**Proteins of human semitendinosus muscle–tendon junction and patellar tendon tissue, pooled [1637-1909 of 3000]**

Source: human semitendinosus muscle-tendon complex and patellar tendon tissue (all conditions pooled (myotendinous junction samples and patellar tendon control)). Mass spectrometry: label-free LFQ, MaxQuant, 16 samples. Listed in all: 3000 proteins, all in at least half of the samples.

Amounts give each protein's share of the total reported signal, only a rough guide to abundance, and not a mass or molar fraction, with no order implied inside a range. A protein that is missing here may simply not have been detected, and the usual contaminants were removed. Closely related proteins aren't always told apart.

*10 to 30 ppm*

- ABCB7
- ABHD10
- ACAD8
- ACADSB
- ACLY
- ADA
- ADK
- AGPS
- AHSA1
- ANKRD12
- AP1B1
- APIP
- APPL1
- ARMC1
- ASS1
- ATP1B4
- ATP6V1A
- BLMH
- C11orf54
- C6
- CACYBP
- CAMK2A
- CCN5
- CD63
- CDC5L
- CHMP4B
- CLCC1
- CLIC2
- CLIC5
- COPS3
- CPM
- CRABP2
- CSNK2A1/CSNK2A3
- DDRGK1
- DPT
- DYNC1LI2
- ECHDC3
- EEF1B2
- EGFR
- EIF4E
- EMC7
- EMILIN1
- ENDOG
- ERP29
- FAM210A
- FGL2
- FKBP4
- FKBP5
- FN3KRP
- GORASP2
- GULP1
- HACD2
- HDHD2
- HGS
- HIP1
- HLA-DRA
- HNRNPUL1
- IFI16
- IGF2R
- IGKV2-30
- IMPA1
- IPO7
- ISLR
- ITGB6
- KDSR
- KPNA4
- LAMB1
- LAMP2
- LARS1
- LMAN2L
- LNPEP
- LRRC15
- LYPLA1
- LYRM7
- MAT2A
- MCCC1
- MCFD2
- MIA3
- MICU1
- MOGS
- MPRIP
- MRPS15
- MSI2/MSI1
- MT-ATP6
- MT-ND5
- MT1G/MT1X/MT2A
- MTAP
- MYH14
- NAE1
- NAXE
- NHERF2
- NIPSNAP1
- NIT2
- NNMT
- NQO1
- OMA1
- OSBP
- PANK4
- PDS5B
- PERM1
- PFDN6
- PFKP
- PGLYRP2
- PODN
- PPP1R12A
- PPP2CB/PPP2CA
- PPP5C
- PRCP
- PRKRA
- PROS1
- PRPSAP2
- PSMA4
- PSMD12
- PSPC1
- PTPA
- PXN
- RAB18
- RAB34
- RETSAT
- RFTN1
- RNF123
- RPL27A
- RPL35
- RPL36AL/RPL36A
- SEC62
- SF3B2
- SHMT2
- SLC20A2
- SMC3
- SNAP23
- SNRPA
- SNX1
- SNX5
- SNX9
- SORBS3
- SPEG
- STAT3
- TFG
- THAP4
- THEM6
- TIMM10
- TMEM119
- TMEM126A
- TNXB
- TRAM1
- TSFM
- TUBA8
- TUBB4A
- TXNDC17
- UBE2V1
- UBE3A
- UBQLN1
- UBTF
- VPS13C
- VPS26A
- VPS4A
- WDFY1
- ZYX

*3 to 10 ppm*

- ABCF1
- ACSL4
- ACSS1
- AGO2
- AHCYL1/AHCYL2
- ANGPTL2
- ARPC5
- ATP2B3
- ATP6V1B2
- BCLAF1
- BOLA2
- BPHL
- CA4
- CBX3
- CD163
- CDNF
- CDV3
- CHID1
- CLINT1
- CORO1B
- CRK
- CRYL1
- CYGB
- DAB2
- DNAJC19
- DYNC1LI1
- ECM1
- EIF2S1
- ELOB
- EMD
- EML1
- EPM2A
- FAH
- GCDH
- GIMAP1
- GSTZ1
- HACD3
- HDHD5
- HMGCL
- HMGN1
- HNRNPDL
- HOOK3
- IGLV3-25/IGLV3-27
- IKBIP
- ITPA
- KANK2
- LAMTOR1
- LGALS3BP
- LIPE
- LMNB1
- LMOD2
- LSM2
- M6PR
- MAPK3
- MCTS1
- MMUT
- MPZL1
- MTARC2
- NANS
- NFIC
- NFIX
- NOS1
- NT5C1A
- OSBPL3
- PAK2
- PALMD
- PCBP2
- PDK2
- PDPR
- PEPD
- PKIA
- PLAA
- PPM1A
- PPP1R2/PPP1R2B
- PRKAG1
- PRMT5
- PRR33
- PRRX1/RAX2/SHOX/…
- PSMB8
- PTPRG
- QKI
- RAP2A
- RNPEP
- RO60
- RPA3
- RPS24
- RTCA
- SCRN1
- SCRN2
- SDR39U1
- SEC63
- SF3A1
- SF3B3
- SGPL1
- SKIC8
- SLC25A13
- SLC39A7
- SLC3A2
- SMARCC2
- SNCG
- SPARC
- SQSTM1
- SRSF4
- SSPN
- STXBP1
- SUB1
- SVIL
- TBL2
- TM9SF2
- TMX1
- TMX2
- TPR
- TRIM25
- UBXN4
- UPF1